Title: Mus musculus Microtubule-associated protein 2 (Map2) (entries 1 to 189 of 379)

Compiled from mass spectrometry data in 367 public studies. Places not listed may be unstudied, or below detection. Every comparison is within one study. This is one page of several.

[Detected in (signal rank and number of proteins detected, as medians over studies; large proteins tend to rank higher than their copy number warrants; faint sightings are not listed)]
• prefrontal cortex  rank 12 of 5600 (4 studies, 11 to 27)
• cortical neurons (Mus musculus with West Nile virus)  rank 18 of 4800 (1 study)
• medial prefrontal cortex  rank 15 of 2400 (1 study)
• cultured hippocampal neurons  rank 29 of 4400 (1 study)
• ventral tegmental area  rank 26 of 3200 (1 study)
• embryo head  rank 51 of 7400 (1 study)
• cortico-hippocampal neurons  rank 38 of 3800 (1 study)
• cerebral cortex  rank 48 of 4400 (16 studies, middle half 34 to 110)
• spinal cord stem cell cultures  rank 50 of 4900 (1 study)
• spinal cord neural stem cells  rank 63 of 5400 (1 study)
• hippocampus  rank 55 of 4100 (49 studies, middle half 28 to 140)
• cortical neurons  rank 62 of 4900 (9 studies, middle half 40 to 130)
• inhibitory forebrain neurons  rank 60 of 3800 (1 study)
• brain  rank 66 of 4400 (48 studies, middle half 26 to 180)
• thalamus  rank 76 of 5200 (2 studies, 23 to 130)
• EpH4 cells  rank 47 of 1800 (1 study)
• cortex  rank 56 of 2500 (5 studies, 8 to 170)
• motor cortex  rank 53 of 2100 (1 study)
• primary neurons  rank 83 of 5000 (2 studies, 67 to 99)
• mixed forebrain culture  rank 72 of 3300 (1 study)
• midbrain  rank 94 of 5100 (1 study)
• embryonic cerebral cortex  rank 120 of 6200 (2 studies, 100 to 150)
• olfactory bulb  rank 110 of 3600 (3 studies, 76 to 140)
• striatum  rank 130 of 4700 (11 studies, middle half 90 to 190)
• dentate gyrus  rank 130 of 3800 (2 studies, 120 to 130)
• brain interstitial fluid  rank 49 of 510 (1 study)
• hippocampal slice culture  rank 93 of 1800 (1 study)
• medial forebrain bundle  rank 86 of 1500 (1 study)
• frontal cortex  rank 150 of 4200 (3 studies, 120 to 150)
• neural retina  rank 190 of 6200 (2 studies, 130 to 250)
• hippocampal CA pyramidal cell layer  rank 150 of 3800 (1 study)
• ventral mesencephalon  rank 96 of 1500 (1 study)
• hippocampal neurons  rank 220 of 7300 (2 studies, 180 to 260)
• caudate putamen  rank 100 of 1500 (1 study)
• nucleus accumbens  rank 120 of 1700 (4 studies, 26 to 160)
• spinal cord  rank 170 of 3300 (6 studies, 110 to 280)
• hypothalamus  rank 180 of 3900 (9 studies, middle half 79 to 220)
• forebrain excitatory neurons  rank 200 of 4700 (1 study)
• corpus callosum  rank 220 of 5100 (2 studies, 120 to 320)
• brainstem  rank 250 of 5000 (2 studies, 200 to 290)
• dentate gyrus granule cell layer  rank 220 of 3700 (1 study)
• retina  rank 200 of 3100 (15 studies, middle half 150 to 270)
• suprachiasmatic nucleus  rank 150 of 1500 (1 study)
• forebrain  rank 260 of 4700 (2 studies, 36 to 490)
• hippocampal graft (Homo sapiens with Mus musculus)  rank 370 of 7600 (1 study)
• neural stem cells  rank 290 of 3600 (4 studies, 240 to 450)
• cortical cultures  rank 250 of 2700 (2 studies, 140 to 370)
• cortical projection neurons  rank 190 of 1400 (1 study)
• neocortex  rank 370 of 5100 (1 study)
• cortical cultures (Mus musculus with Human alphaherpesvirus 1)  rank 360 of 4100 (1 study)
• nucleus pulposus  rank 380 of 4300 (1 study)
• pelvis  rank 500 of 6100 (1 study)
• cerebellum  rank 390 of 3400 (13 studies, middle half 300 to 470)
• lung tumor  rank 530 of 4400 (1 study)
• neural progenitor cells  rank 390 of 2400 (3 studies, 130 to 4700)
• femur  rank 820 of 6200 (1 study)
• pancreatic cancer cells  rank 880 of 7100 (1 study)
• pancreatic islets  rank 830 of 5700 (6 studies, 500 to 1500)
• pancreas  rank 980 of 7400 (2 studies, 530 to 1400)
• neuroblastoma tumor  rank 1100 of 8200 (2 studies, 760 to 1400)
• cortical GFP-negative cells  rank 740 of 3900 (2 studies, 18 to 1500)
• circle of Willis  rank 760 of 4000 (1 study)
• cortical astrocytes  rank 1000 of 6500 (1 study)
• dorsal root ganglion  rank 1100 of 7900 (3 studies, 230 to 1400)
• paw skin  rank 1300 of 6900 (2 studies, 1200 to 1300)
• forepaw  rank 970 of 3500 (1 study)
• NSC-34 cells  rank 1300 of 6300 (1 study)
• MIN6 cells  rank 1300 of 5600 (2 studies, 1000 to 1500)
• forearm bone  rank 1400 of 6400 (1 study)
• Purkinje cells  rank 1000 of 2600 (1 study)
• pancreatic epithelial cells  rank 1500 of 5400 (1 study)
• Neuro-2a cells  rank 1800 of 6900 (3 studies, 1600 to 2500)
• brain endothelial cells  rank 1600 of 5800 (2 studies, 1000 to 2200)
• astrocytes  rank 1800 of 6800 (2 studies, 1300 to 2300)
• calvaria  rank 1500 of 4600 (1 study)
• back skin  rank 1400 of 3600 (1 study)
• cone photoreceptors  rank 780 of 1100 (1 study)
• B16-F10 cells  rank 2100 of 7400 (1 study)
• Hoxb8 progenitor cells  rank 1800 of 4800 (1 study)
• KP-1 cells  rank 1600 of 3600 (1 study)
• GT1-7 cells  rank 1600 of 3700 (1 study)
• skin  rank 1900 of 5100 (2 studies, 920 to 2900)
• embryonic fibroblasts  rank 2300 of 6600 (10 studies, middle half 1600 to 3500)
• iKras PDAC cells  rank 2000 of 5100 (1 study)
• blood myeloid cells  rank 2200 of 6000 (1 study)
• tendon  rank 1900 of 3600 (1 study)
• cancer-associated fibroblasts  rank 2300 of 5500 (1 study)
• cerebral microvessels  rank 1600 of 2300 (1 study)
• immortalized bone marrow-derived macrophages  rank 2400 of 5100 (1 study)
• fibroblasts  rank 3000 of 7900 (1 study)
• N9 microglia  rank 2700 of 6300 (1 study)
• NCU10K cells  rank 2000 of 3600 (1 study)
• submandibular gland  rank 2100 of 3900 (1 study)
• sciatic nerve  rank 2800 of 6400 (5 studies, 1900 to 4600)
• stomach  rank 3100 of 8000 (2 studies, 2600 to 3600)
• heart  rank 2800 of 6000 (2 studies, 1500 to 4000)
• LM3 cells  rank 2800 of 5800 (1 study)
• lung  rank 3100 of 7000 (5 studies, 2400 to 4500)
• sublingual gland  rank 2500 of 3900 (1 study)
• CD8+ T cells  rank 3600 of 7700 (1 study)
• testis  rank 3900 of 8600 (3 studies, 3400 to 6100)
• liver  rank 3300 of 5900 (6 studies, 630 to 3800)
• kidney  rank 3500 of 6300 (4 studies, 2900 to 3500)
• ovary  rank 3900 of 7900 (1 study)
• spermatogonia  rank 3800 of 7300 (1 study)
• CLU177 cells  rank 2900 of 4100 (1 study)
• cultured microglia  rank 3900 of 7000 (1 study)
• kidney tubules  rank 3800 of 6100 (2 studies, 3600 to 3900)
• posterior presomitic mesoderm  rank 4200 of 7400 (1 study)
• B cells  rank 4400 of 7500 (1 study)
• microglia  rank 4600 of 7300 (2 studies, 3300 to 5900)
• thymus  rank 5000 of 8000 (1 study)
• anterior presomitic mesoderm  rank 4800 of 7500 (1 study)
• pluripotent stem cells  rank 4800 of 7000 (1 study)
• somites  rank 5000 of 7500 (1 study)
• large intestine  rank 4900 of 7300 (1 study)

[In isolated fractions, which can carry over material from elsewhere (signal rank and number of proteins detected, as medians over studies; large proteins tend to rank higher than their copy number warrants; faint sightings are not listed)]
• hippocampus, autophagic vesicles  rank 3 of 1800 (1 study)
• cerebral cortex, synaptosomes  rank 21 of 4800 (3 studies, 11 to 350)
• brain, RNA-bound proteins (XRNAX)  rank 8 of 670 (1 study)
• brain, synaptic vesicles  rank 28 of 3100 (1 study)
• cerebral cortex, synaptic fraction  rank 36 of 1700 (1 study)
• cerebral cortex, cytosol  rank 91 of 8200 (1 study)
• cerebral cortex, synaptoneurosomes  rank 76 of 5500 (2 studies, 57 to 95)
• brain, synaptosomes  rank 45 of 1800 (1 study)
• brain, synaptoneurosomes  rank 71 of 4300 (1 study)
• hippocampus, cytosol  rank 110 of 7800 (1 study)
• brain, ribosomes  rank 26 of 340 (1 study)
• spinal cord, insoluble fraction  rank 99 of 3800 (1 study)
• brain, amyloid plaques  rank 43 of 610 (1 study)
• hippocampus, soluble fraction  rank 67 of 1500 (1 study)
• cortical neurons, membranes  rank 92 of 1900 (1 study)
• retina outer nuclear layer, outer nuclear layer  rank 120 of 3200 (1 study)
• brain, membranes  rank 150 of 3700 (4 studies, 49 to 270)
• hippocampus, synaptic membranes  rank 140 of 2900 (1 study)
• brain, peptide fraction (molecular weight cut-off filtrate)  rank 64 of 630 (1 study)
• hippocampus, FACS-sorted mossy fiber synaptosomes  rank 130 of 2400 (1 study)
• cortical cultures, culture medium (Mus musculus with Human alphaherpesvirus 1)  rank 150 of 2600 (1 study)
• inferior colliculus, synaptosome-enriched P2 fraction  rank 210 of 4700 (1 study)
• prefrontal cortex, synaptic membranes  rank 170 of 3100 (1 study)
• retina photoreceptor segments, photoreceptor segments  rank 180 of 3000 (1 study)
• cortical neuron soma, soma  rank 260 of 5800 (1 study)
• cortical neuron neurites, neurites  rank 230 of 4500 (1 study)
• hippocampus, synaptosomes  rank 220 of 3900 (6 studies, 18 to 380)
• cortical cultures, culture medium  rank 180 of 2500 (1 study)
• hippocampus, plaque penumbra 2  rank 86 of 440 (1 study)
• striatum, crude synaptosomes  rank 120 of 830 (1 study)
• striatum, synaptosomes  rank 270 of 4300 (2 studies, 58 to 490)
• cerebral cortex, synaptic membranes  rank 150 of 1100 (1 study)
• synaptosomes  rank 260 of 3000 (1 study)
• hippocampus, plaque penumbra 1  rank 98 of 360 (1 study)
• brain, mitochondria  rank 320 of 2700 (2 studies, 260 to 370)
• striatum, synaptic membranes  rank 350 of 2700 (2 studies, 300 to 390)
• MIN6 cells, culture medium  rank 220 of 1100 (1 study)
• cortical neurons, axons  rank 260 of 1100 (1 study)
• forebrain, integral membranes  rank 390 of 1900 (1 study)
• brain, pericentric heterochromatin  rank 480 of 2800 (1 study)
• frontal cortex, synaptosomes  rank 510 of 3000 (1 study)
• astrocytes, culture medium  rank 560 of 3400 (1 study)
• brain, extracellular vesicles  rank 530 of 2900 (2 studies, 190 to 870)
• brain, nucleus  rank 550 of 3100 (1 study)
• striatum synaptosomes, synaptosomes  rank 510 of 2500 (1 study)
• iKras PDAC cells, OOPS organic phase  rank 540 of 2600 (1 study)
• heart, decellularized extracellular matrix  rank 540 of 2600 (1 study)
• brain and spinal cord, myelin  rank 710 of 4400 (1 study)
• cerebellum, synaptic membranes  rank 640 of 3000 (1 study)
• forebrain excitatory neurons, nucleus  rank 590 of 2100 (1 study)
• retina, membranes  rank 830 of 4200 (1 study)
• iKras PDAC cells, RNA-bound proteins (OOPS interface)  rank 720 of 2600 (1 study)

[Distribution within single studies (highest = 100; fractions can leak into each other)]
• telencephalon 100, cerebellum 55, spleen 34, skeletal muscle 25, down to heart 18
• brain 100, kidney 7, liver 7
• hippocampus 100, cerebral cortex 99, cerebellum 45
• brain 100, liver 11, kidney 9
• brain 100, lung 6, kidney 3, small intestine 3, down to gonadal adipose tissue 1
• dorsal spinal cord 100, dorsal root ganglion 24, paw skin 19, sciatic nerve 5
• hippocampus 100, frontal cortex 99, olfactory bulb 91, tectum 82, down to cerebellum 33

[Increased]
• trametinib plus nintedanib (3 days) vs untreated, in secreted proteins in concentrated culture supernatant of mouse 9091 pancreatic cancer cells: 2.6× (n=3)
• trametinib plus nintedanib (7 days) vs untreated, in secreted proteins in concentrated culture supernatant of mouse 9091 pancreatic cancer cells: 4.4× (n=3)
• TLR9 ligand added vs none, in wild-type B cells stimulated with anti-IgM and anti-CD40, in splenic CD23+ B cells from mice, purified and stimulated in vitro: 3.6× (n=4)
• TLR9 ligand added vs none, in Rock1 knockout B cells stimulated with anti-IgM and anti-CD40, in splenic CD23+ B cells from mice, purified and stimulated in vitro: 2.9× (n=4)
• anti-CD40 + IL-4 (40 h) vs naive, in B cells purified from lymph nodes of adult C57BL/6 mice: quantified only in CD40 + IL-4 (n=3)
• anti-IgM + anti-CD40 + IL-4 (40 h) vs naive, in B cells purified from lymph nodes of adult C57BL/6 mice: quantified only in IgM + CD40 + IL-4 (n=3)
• anti-IgM + IL-4 (40 h) vs naive, in B cells purified from lymph nodes of adult C57BL/6 mice: quantified only in IgM + IL-4 (n=3)
• Fa2h knockout vs wild type, at 13 months of age, in myelin purified from brains of mice: 1.9× (n=3)
• day 3 vs day 0 of reprogramming, wild-type, in mouse embryonic fibroblasts and early iPSC colonies during reprogramming with Yamanaka factors: 1.9× (n=3)
• 72 h vs 0 h, in mouse embryonic stem cell-derived gastruloids: 1.7× (n=3)
• 96 h vs 0 h, in mouse embryonic stem cell-derived gastruloids: 1.6× (n=3)
• 48 h vs 0 h, in mouse embryonic stem cell-derived gastruloids: 1.6× (n=3)
• ethanol vs untreated, in wild-type cells, in mouse kidney medullary (KM) cells: quantified only in WT EtOH (n=3)
• CCl4 vs olive oil control, in liver of male C57BL/6 mice: 1.4× (n=3)